TG 12:0_34:0

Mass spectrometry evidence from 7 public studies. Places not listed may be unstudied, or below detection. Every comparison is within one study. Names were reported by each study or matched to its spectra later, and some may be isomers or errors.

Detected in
• blood plasma (Homo sapiens)  3 studies
• blood serum (Homo sapiens)  1 study
• MCF-7 cells (Homo sapiens)  1 study
• T-47D cells (Homo sapiens)  1 study
• A549 cells (Homo sapiens)  1 study
• bone marrow-derived macrophages (Mus musculus)  1 study

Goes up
• TLR3 ligand (48 h) vs no ligand, both preloaded with acetylated LDL — bone marrow-derived macrophages from male C57BL/6J mice — quantified only in TLR3 + AcLDL (n=4)
• TLR4 ligand (48 h) vs no ligand, both preloaded with acetylated LDL — bone marrow-derived macrophages from male C57BL/6J mice — quantified only in TLR4 + AcLDL (n=4)
• TLR3 ligand (24 h) vs untreated — bone marrow-derived macrophages differentiated in culture from C57BL/6J mice — 1.6-fold (n=4)
• TLR9 ligand (24 h) vs untreated — bone marrow-derived macrophages differentiated in culture from C57BL/6J mice — 1.6-fold (n=4)
• TLR2 ligand (48 h) vs untreated — bone marrow-derived macrophages differentiated in culture from C57BL/6J mice — 1.8-fold (n=4)
• TLR3 ligand (48 h) vs untreated — bone marrow-derived macrophages differentiated in culture from C57BL/6J mice — 5.4-fold (n=4); this study has 3 more such comparisons
• giredestrant (1 nM, 7 days) vs DMSO — human MCF-7 breast cancer cells — 1.8-fold (n=4)
• giredestrant plus palbociclib (7 days) vs DMSO — human MCF-7 breast cancer cells — 3-fold (n=4)

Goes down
• giredestrant (1 nM, 7 days) vs DMSO — human T-47D breast cancer cells — 1.9-fold (n=4)
• palbociclib (200 nM, 7 days) vs DMSO — human T-47D breast cancer cells — 1.5-fold (n=4)
• giredestrant plus palbociclib (7 days) vs DMSO — human T-47D breast cancer cells — 2.2-fold (n=4)